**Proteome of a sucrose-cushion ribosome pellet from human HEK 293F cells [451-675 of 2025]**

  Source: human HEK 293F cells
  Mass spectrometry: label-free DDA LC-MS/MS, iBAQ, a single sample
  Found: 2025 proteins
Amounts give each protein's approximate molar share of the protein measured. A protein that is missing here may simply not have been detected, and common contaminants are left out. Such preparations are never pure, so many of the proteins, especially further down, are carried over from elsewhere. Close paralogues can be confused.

rank	gene	accession	protein_name	abundance (ppm)	known_location
451	PABPN1	Q86U42	Polyadenylate-binding protein 2	110	nucleus and cytoplasm
452	PSMC5	P62195	26S proteasome regulatory subunit 8	110	cytoplasm and nucleus
453	UBL5	Q9BZL1	Ubiquitin-like protein 5	100	cytoplasm and nucleus
454	HARS1	P12081	Histidine--tRNA ligase, cytoplasmic	100	cytoplasm
455	TBRG4	Q969Z0	FAST kinase domain-containing protein 4	100	mitochondrion
456	HNRNPF	P52597	Heterogeneous nuclear ribonucleoprotein F	100	nucleus and nucleoplasm
457	DDX20	Q9UHI6	Probable ATP-dependent RNA helicase DDX20	100	cytoplasm and nucleus
458	SRSF1	Q07955	Serine/arginine-rich splicing factor 1	100	cytoplasm and nucleus
459	FEN1	P39748	Flap endonuclease 1	100	nucleus and nucleolus
460	BANF1	O75531	Barrier-to-autointegration factor	100	nucleus and chromosome
461	HMGB3	O15347	High mobility group protein B3	100	nucleus and chromosome
462	PAICS	P22234	Bifunctional phosphoribosylaminoimidazole carboxylase/phosphoribosylaminoimidazole succinocarboxamide synthetase	100	
463	EML4	Q9HC35	Echinoderm microtubule-associated protein-like 4	100	cytoplasm and cytoskeleton
464	PLS3	P13797	Plastin-3	100	cytoplasm
465	FBL	P22087	rRNA 2'-O-methyltransferase fibrillarin	100	nucleus and nucleolus
466	ATXN2	Q99700	Ataxin-2	100	cytoplasm
467	MAP2K3	P46734	Dual specificity mitogen-activated protein kinase kinase 3	100	
468	PPIH	O43447	Peptidyl-prolyl cis-trans isomerase H	100	nucleus and cytoplasm
469	GANAB	Q14697	Neutral alpha-glucosidase AB	99	endoplasmic reticulum and Golgi
470	QARS1	P47897	Glutamine--tRNA ligase	99	cytoplasm and cytosol
471	EFTUD2	Q15029	116 kDa U5 small nuclear ribonucleoprotein component	98	nucleus
472	ZNF598	Q86UK7	E3 ubiquitin-protein ligase ZNF598	97	cytoplasm and cytosol
473	UBE2A	P49459	Ubiquitin-conjugating enzyme E2 A	96	late endosome and lysosome
474	SRSF9	Q13242	Serine/arginine-rich splicing factor 9	96	nucleus
475	MPP2	Q14168	MAGUK p55 subfamily member 2	96	cytoplasm and cytoskeleton
476	MCTS1	Q9ULC4	Malignant T-cell-amplified sequence 1	96	cytoplasm
477	CNOT8	Q9UFF9	CCR4-NOT transcription complex subunit 8	95	cytoplasm and nucleus
478	PAFAH1B2	P68402	Platelet-activating factor acetylhydrolase IB subunit alpha2	94	cytoplasm
479	CALU	O43852	Calumenin	94	endoplasmic reticulum and Golgi
480	TARDBP	Q13148	TAR DNA-binding protein 43	93	nucleus and cytoplasm
481	DDOST	P39656	Dolichyl-diphosphooligosaccharide--protein glycosyltransferase 48 kDa subunit	93	endoplasmic reticulum
482	RAB1A	P62820	Ras-related protein Rab-1A	92	Golgi and endoplasmic reticulum
483	CAPZB	P47756	F-actin-capping protein subunit beta	92	cytoplasm and cytoskeleton
484	HERC5	Q9UII4	E3 ISG15--protein ligase HERC5	92	cytoplasm and perinuclear region
485	OCIAD1	Q9NX40	OCIA domain-containing protein 1	91	endosome
486	TXNDC5	Q8NBS9	Thioredoxin domain-containing protein 5	91	endoplasmic reticulum
487	RTRAF	Q9Y224	RNA transcription, translation and transport factor protein	91	nucleus and cytoplasm
488	NASP	P49321	Nuclear autoantigenic sperm protein	90	cytoplasm and nucleus
489	CYB5B	O43169	Cytochrome b5 type B	90	mitochondrion
490	RBBP7	Q16576	Histone-binding protein RBBP7	89	nucleus
491	CSE1L	P55060	Exportin-2	88	cytoplasm and nucleus
492	ANKRD17	O75179	Ankyrin repeat domain-containing protein 17	88	cytoplasm and nucleus
493	EMG1	Q92979	Ribosomal RNA small subunit methyltransferase NEP1	88	nucleus and nucleolus
494	PTGES3	Q15185	Prostaglandin E synthase 3	87	cytoplasm
495	ARL6IP5	O75915	PRA1 family protein 3	87	endoplasmic reticulum and cell membrane
496	PSMA4	P25789	Proteasome subunit alpha type-4	86	cytoplasm and nucleus
497	SRP9	P49458	Signal recognition particle 9 kDa protein	86	cytoplasm
498	YTHDF1	Q9BYJ9	YTH domain-containing family protein 1	85	cytoplasm and p-body
499	SNRNP200	O75643	U5 small nuclear ribonucleoprotein 200 kDa helicase	84	nucleus
500	AHCY	P23526	Adenosylhomocysteinase	84	cytoplasm and melanosome
501	VARS1	P26640	Valine--tRNA ligase	84	
502	SEC61A1	P61619	Protein transport protein Sec61 subunit alpha isoform 1	83	endoplasmic reticulum
503	KIF2A	O00139	Kinesin-like protein KIF2A	83	cytoplasm and cytoskeleton
504	NCBP1	Q09161	Nuclear cap-binding protein subunit 1	83	nucleus and cytoplasm
505	EDC4	Q6P2E9	Enhancer of mRNA-decapping protein 4	83	cytoplasm and p-body
506	PDS5A	Q29RF7	Sister chromatid cohesion protein PDS5 homolog A	83	nucleus
507	PSMB4	P28070	Proteasome subunit beta type-4	83	cytoplasm and nucleus
508	EIF6	P56537	Eukaryotic translation initiation factor 6	82	cytoplasm and nucleus
509	ACTC1/ACTG2/ACTA2	P68032	Actin, alpha cardiac muscle 1	81	cytoplasm and cytoskeleton
510	DYNLL2/DYNLL1	Q96FJ2	Dynein light chain 2, cytoplasmic	81	cytoplasm and cytoskeleton
511	RNASEH2C	Q8TDP1	Ribonuclease H2 subunit C	81	nucleus
512	EIF4A2	Q14240	Eukaryotic initiation factor 4A-II	81	
513	RFC4	P35249	Replication factor C subunit 4	80	nucleus
514	AIMP2	Q13155	Aminoacyl tRNA synthase complex-interacting multifunctional protein 2	80	cytoplasm and cytosol
515	DTD1	Q8TEA8	D-aminoacyl-tRNA deacylase 1	80	nucleus and cytoplasm
516	PGAM1/PGAM2	P18669	Phosphoglycerate mutase 1	80	
517	SRSF10/SRSF12	O75494	Serine/arginine-rich splicing factor 10	79	nucleus and cytoplasm
518	GEMIN6	Q8WXD5	Gem-associated protein 6	79	nucleus and nucleoplasm
519	PARK7	Q99497	Parkinson disease protein 7	79	cell membrane and cytoplasm
520	DENND10/DENND10P1	Q8TCE6	DENN domain-containing protein 10	78	late endosome
521	PSMA7	O14818	Proteasome subunit alpha type-7	78	cytoplasm and nucleus
522	NXF1	Q9UBU9	Nuclear RNA export factor 1	77	nucleus and nucleoplasm
523	MARCKS	P29966	Myristoylated alanine-rich C-kinase substrate	77	cell membrane and cytoplasm
524	ABCD3	P28288	ATP-binding cassette sub-family D member 3	76	peroxisome
525	SELENOH	Q8IZQ5	Selenoprotein H	76	
526	MAZ	P56270	Myc-associated zinc finger protein	76	nucleus
527	ZCCHC17	Q9NP64	Zinc finger CCHC domain-containing protein 17	75	nucleus and nucleolus
528	PRPF8	Q6P2Q9	Pre-mRNA-processing-splicing factor 8	75	nucleus
529	COX5B	P10606	Cytochrome c oxidase subunit 5B, mitochondrial	75	mitochondrion
530	GUK1	Q16774	Guanylate kinase	75	photoreceptor inner segment and cytoplasm
531	NCAPG2	Q86XI2	Condensin-2 complex subunit G2	75	nucleus
532	SRSF2	Q01130	Serine/arginine-rich splicing factor 2	74	nucleus and nucleoplasm
533	SNRPD2	P62316	Small nuclear ribonucleoprotein Sm D2	74	cytoplasm and cytosol
534	NCAPD3	P42695	Condensin-2 complex subunit D3	74	nucleus
535	GPX4	P36969	Phospholipid hydroperoxide glutathione peroxidase GPX4	73	mitochondrion and cytoplasm
536	YWHAZ	P63104	14-3-3 protein zeta/delta	73	cytoplasm and melanosome
537	KPNB1	Q14974	Importin subunit beta-1	73	cytoplasm and nucleus
538	VCP	P55072	Transitional endoplasmic reticulum ATPase	72	cytoplasm and cytosol
539	ZC3H7B	Q9UGR2	Zinc finger CCCH domain-containing protein 7B	71	nucleus
540	RNF214	Q8ND24	RING finger protein 214	71	
541	GTF2I	P78347	General transcription factor II-I	71	cytoplasm and nucleus
542	ZNF207	O43670	BUB3-interacting and GLEBS motif-containing protein ZNF207	71	nucleus and chromosome
543	PSMD1	Q99460	26S proteasome non-ATPase regulatory subunit 1	70	
544	LUC7L2	Q9Y383	Putative RNA-binding protein Luc7-like 2	70	nucleus and nucleoplasm
545	SKIC3	Q6PGP7	Superkiller complex protein 3	70	cytoplasm and nucleus
546	MTREX	P42285	Exosome RNA helicase MTR4	70	nucleus and nucleoplasm
547	HACD3	Q9P035	Very-long-chain (3R)-3-hydroxyacyl-CoA dehydratase 3	70	endoplasmic reticulum
548	ADAR	P55265	Double-stranded RNA-specific adenosine deaminase	70	cytoplasm and nucleus
549	RBM26	Q5T8P6	RNA-binding protein 26	70	
550	AGPS	O00116	Alkyldihydroxyacetonephosphate synthase, peroxisomal	69	peroxisome
551	TIAL1	Q01085	Nucleolysin TIAR	68	nucleus and cytoplasm
552	PPP2R1B	P30154	Serine/threonine-protein phosphatase 2A 65 kDa regulatory subunit A beta isoform	68	
553	CPSF6	Q16630	Cleavage and polyadenylation specificity factor subunit 6	68	nucleus and nucleoplasm
554	EEFSEC	P57772	Selenocysteine-specific elongation factor	68	cytoplasm and nucleus
555	CELF1	Q92879	CUGBP Elav-like family member 1	68	nucleus and cytoplasm
556	YTHDC2	Q9H6S0	3'-5' RNA helicase YTHDC2	68	cytoplasm and perinuclear region
557	EEF1E1	O43324	Eukaryotic translation elongation factor 1 epsilon-1	68	cytoplasm and cytosol
558	ATP2A2	P16615	Sarcoplasmic/endoplasmic reticulum calcium ATPase 2	68	endoplasmic reticulum and sarcoplasmic reticulum membrane
559	PLPBP	O94903	Pyridoxal phosphate homeostasis protein	67	
560	VPS33B	Q9H267	Vacuolar protein sorting-associated protein 33B	67	late endosome membrane and lysosome
561	DHX57	Q6P158	Putative ATP-dependent RNA helicase DHX57	66	
562	RTCA	O00442	RNA 3'-terminal phosphate cyclase	66	nucleus and nucleoplasm
563	UBE2E2/UBE2E1	Q96LR5	Ubiquitin-conjugating enzyme E2 E2	66	
564	CNOT2	Q9NZN8	CCR4-NOT transcription complex subunit 2	65	cytoplasm and nucleus
565	SLFN11	Q7Z7L1	Schlafen family member 11	65	nucleus and chromosome
566	ERP29	P30040	Endoplasmic reticulum resident protein 29	65	endoplasmic reticulum and melanosome
567	INTS7	Q9NVH2	Integrator complex subunit 7	65	nucleus and chromosome
568	ELP1	O95163	Elongator complex protein 1	65	cytoplasm and nucleus
569	SF1	Q15637	Splicing factor 1	65	nucleus
570	CNOT7	Q9UIV1	CCR4-NOT transcription complex subunit 7	65	nucleus and cytoplasm
571	CYB5R3	P00387	NADH-cytochrome b5 reductase 3	65	endoplasmic reticulum and mitochondrion
572	FKBP4	Q02790	Peptidyl-prolyl cis-trans isomerase FKBP4	64	cytoplasm and cytosol
573	SNRPN/SNRPB	P63162	Small nuclear ribonucleoprotein-associated protein N	64	nucleus
574	FAT1	Q14517	Protocadherin Fat 1	64	cell membrane and nucleus
575	TMED10	P49755	Transmembrane emp24 domain-containing protein 10	63	endoplasmic reticulum and Golgi
576	GEMIN4	P57678	Gem-associated protein 4	63	cytoplasm and nucleus
577	CNOT10	Q9H9A5	CCR4-NOT transcription complex subunit 10	63	cytoplasm and nucleus
578	PRRC2A	P48634	Protein PRRC2A	63	cytoplasm and nucleus
579	NAA40	Q86UY6	N-alpha-acetyltransferase 40	63	cytoplasm and nucleus
580	DHX15	O43143	ATP-dependent RNA helicase DHX15	63	nucleus and nucleolus
581	NUP37	Q8NFH4	Nucleoporin Nup37	63	chromosome and centromere
582	BET1	O15155	BET1 homolog	63	endoplasmic reticulum and Golgi
583	KNSTRN	Q9Y448	Small kinetochore-associated protein	62	nucleus and chromosome
584	NDUFA12	Q9UI09	NADH dehydrogenase [ubiquinone] 1 alpha subcomplex subunit 12	62	mitochondrion
585	EBP	Q15125	3-beta-hydroxysteroid-Delta(8),Delta(7)-isomerase	62	endoplasmic reticulum and nucleus
586	FHL1	Q5JXI2	Four and a half LIM domains protein 1	62	
587	SRSF7	Q16629	Serine/arginine-rich splicing factor 7	61	nucleus and cytoplasm
588	PSMB6	P28072	Proteasome subunit beta type-6	61	cytoplasm and nucleus
589	TOP2A	P11388	DNA topoisomerase 2-alpha	61	cytoplasm and nucleus
590	HMGCS1	Q01581	Hydroxymethylglutaryl-CoA synthase, cytoplasmic	61	cytoplasm
591	MSH2	P43246	DNA mismatch repair protein Msh2	61	nucleus and chromosome
592	SAP18	O00422	Histone deacetylase complex subunit SAP18	60	nucleus and cytoplasm
593	GDI2	P50395	Rab GDP dissociation inhibitor beta	60	cytoplasm and membrane
594	FAM98B	Q52LJ0	Protein FAM98B	60	nucleus and cytoplasm
595	UBA1	P22314	Ubiquitin-like modifier-activating enzyme 1	60	cytoplasm and mitochondrion
596	MRPS5	P82675	Small ribosomal subunit protein uS5m	60	mitochondrion
597	TMA16	Q96EY4	Translation machinery-associated protein 16	60	nucleus
598	ARPC1A	E9PF58	Actin related protein 2/3 complex subunit 1A	59	
599	DNAJA2	O60884	DnaJ homolog subfamily A member 2	59	membrane
600	TNPO3	Q9Y5L0	Transportin-3	59	nucleus and cytoplasm
601	TMEM63A	O94886	Mechanosensitive cation channel TMEM63A	59	lysosome and early endosome membrane
602	BZW2	Q9Y6E2	eIF5-mimic protein 1	58	cytoplasm
603	PC	P11498	Pyruvate carboxylase, mitochondrial	58	mitochondrion
604	CD2BP2	O95400	CD2 antigen cytoplasmic tail-binding protein 2	58	cytoplasm and nucleus
605	PPP1CC	P36873	Serine/threonine-protein phosphatase PP1-gamma catalytic subunit	58	cytoplasm and nucleus
606	SMARCA5	O60264	SWI/SNF-related matrix-associated actin-dependent regulator of chromatin subfamily A member 5	58	nucleus and chromosome
607	PBDC1	Q9BVG4	Protein PBDC1	58	
608	RAB8A	P61006	Ras-related protein Rab-8A	58	cell membrane and Golgi
609	YWHAQ	P27348	14-3-3 protein theta	57	cytoplasm
610	SPCS3	P61009	Signal peptidase complex subunit 3	57	endoplasmic reticulum
611	PPA2	Q9H2U2	Inorganic pyrophosphatase 2, mitochondrial	57	mitochondrion
612	TMEM109	Q9BVC6	Voltage-gated monoatomic cation channel TMEM109	57	nucleus and endoplasmic reticulum
613	ABHD11	Q8NFV4	sn-1-specific diacylglycerol lipase ABHD11	57	mitochondrion
614	ACOT13	Q9NPJ3	Acyl-coenzyme A thioesterase 13	57	cytoplasm and cytosol
615	WRNIP1	Q96S55	ATPase WRNIP1	57	nucleus and cytoplasm
616	DPCD	Q9BVM2	Protein DPCD	57	
617	SORD	Q00796	Sorbitol dehydrogenase	57	mitochondrion and cell projection
618	TUBGCP2	Q9BSJ2	Gamma-tubulin complex component 2	57	cytoplasm and cytoskeleton
619	HCFC1	P51610	Host cell factor 1	57	cytoplasm and nucleus
620	GNB2L1	D6RF23		56	
621	HSPA4	P34932	Heat shock 70 kDa protein 4	56	cytoplasm
622	RAB6B	Q9NRW1	Ras-related protein Rab-6B	56	Golgi and endoplasmic reticulum
623	ASCC3	Q8N3C0	Activating signal cointegrator 1 complex subunit 3	56	nucleus and cytoplasm
624	DNAJC7	Q99615	DnaJ homolog subfamily C member 7	55	cytoplasm and nucleus
625	UBE2V1	Q13404	Ubiquitin-conjugating enzyme E2 variant 1	55	nucleus
626	LYAR	Q9NX58	Cell growth-regulating nucleolar protein	55	nucleus and nucleolus
627	SRSF6	Q13247	Serine/arginine-rich splicing factor 6	54	nucleus
628	REEP5	Q00765	Receptor expression-enhancing protein 5	54	endoplasmic reticulum and sarcoplasmic reticulum membrane
629	CISD2	Q8N5K1	CDGSH iron-sulfur domain-containing protein 2	54	endoplasmic reticulum and mitochondrion
630	DDX50	Q9BQ39	ATP-dependent RNA helicase DDX50	53	nucleus and nucleolus
631	ERI3	O43414	ERI1 exoribonuclease 3	53	
632	WBP11	Q9Y2W2	WW domain-binding protein 11	53	nucleus and cytoplasm
633	ZCCHC3	Q9NUD5	Zinc finger CCHC domain-containing protein 3	53	cytoplasm
634	SCO2	O43819	Protein SCO2 homolog, mitochondrial	53	mitochondrion
635	NDUFS5	O43920	NADH dehydrogenase [ubiquinone] iron-sulfur protein 5	53	mitochondrion
636	FABP5	Q01469	Fatty acid-binding protein 5	53	cytoplasm and nucleus
637	PSMA1	P25786	Proteasome subunit alpha type-1	52	cytoplasm and nucleus
638	EXOSC2	Q13868	Exosome complex component RRP4	52	cytoplasm and nucleus
639	PNO1	Q9NRX1	RNA-binding protein PNO1	52	nucleus and nucleolus
640	NMNAT1	Q9HAN9	Nicotinamide/nicotinic acid mononucleotide adenylyltransferase 1	52	nucleus
641	XRN2	Q9H0D6	5'-3' exoribonuclease 2	52	nucleus and nucleolus
642	EBNA1BP2	Q99848	Probable rRNA-processing protein EBP2	51	nucleus and nucleolus
643	CORO1C	Q9ULV4	Coronin-1C	51	cell membrane and cell projection
644	SETD3	Q86TU7	Actin-histidine N-methyltransferase	51	cytoplasm and nucleus
645	RBM42	Q9BTD8	RNA-binding protein 42	51	nucleus and cytoplasm
646	STIP1	P31948	Stress-induced-phosphoprotein 1	51	cytoplasm and nucleus
647	TRA2B	P62995	Transformer-2 protein homolog beta	51	nucleus
648	PSMA5	P28066	Proteasome subunit alpha type-5	50	cytoplasm and nucleus
649	PSMD7	P51665	26S proteasome non-ATPase regulatory subunit 7	50	
650	TCEA1	P23193	Transcription elongation factor A protein 1	50	nucleus
651	ECI2	O75521	Enoyl-CoA delta isomerase 2	50	mitochondrion and peroxisome
652	RAE1	P78406	mRNA export factor RAE1	50	cytoplasm and nucleus
653	MID1	O15344	E3 ubiquitin-protein ligase Midline-1	50	cytoplasm and cytoskeleton
654	SSR3	Q9UNL2	Translocon-associated protein subunit gamma	49	endoplasmic reticulum
655	SRPK2	P78362	SRSF protein kinase 2	49	cytoplasm and nucleus
656	EIF4B	P23588	Eukaryotic translation initiation factor 4B	49	
657	CLTC	Q00610	Clathrin heavy chain 1	49	cytoplasmic vesicle membrane and membrane
658	NF1	P21359	Neurofibromin	49	nucleus and nucleolus
659	SPATS2L	Q9NUQ6	SPATS2-like protein	48	cytoplasm and nucleus
660	WDR12	Q9GZL7	Ribosome biogenesis protein WDR12	48	nucleus and nucleolus
661	SNRNP40	Q96DI7	U5 small nuclear ribonucleoprotein 40 kDa protein	48	nucleus
662	DHDDS	Q86SQ9	Dehydrodolichyl diphosphate synthase complex subunit DHDDS	48	endoplasmic reticulum
663	NCBP2	P52298	Nuclear cap-binding protein subunit 2	48	nucleus and cytoplasm
664	PPP1CA	P62136	Serine/threonine-protein phosphatase PP1-alpha catalytic subunit	48	cytoplasm and nucleus
665	DCP1A	Q9NPI6	mRNA-decapping enzyme 1A	47	cytoplasm and p-body
666	LMAN2	Q12907	Vesicular integral-membrane protein VIP36	47	endoplasmic reticulum and Golgi
667	UMPS	P11172	Uridine 5'-monophosphate synthase	47	
668	NEDD1	Q8NHV4	Protein NEDD1	47	cytoplasm and cytoskeleton
669	LSM14A	Q8ND56	Protein LSM14 homolog A	47	cytoplasm and p-body
670	DDT/DDTL	P30046	D-dopachrome decarboxylase	47	cytoplasm
671	LSM14B	Q9BX40	Protein LSM14 homolog B	46	cytoplasm and cytoplasmic ribonucleoprotein granule
672	ASCC2	Q9H1I8	Activating signal cointegrator 1 complex subunit 2	46	nucleus
673	CHLSN	Q9BRJ6	Protein cholesin	46	secreted
674	AP1G1	O43747	AP-1 complex subunit gamma-1	46	Golgi and cytoplasmic vesicle
675	KRTCAP2	Q8N6L1	Dolichyl-diphosphooligosaccharide--protein glycosyltransferase subunit KCP2	46	endoplasmic reticulum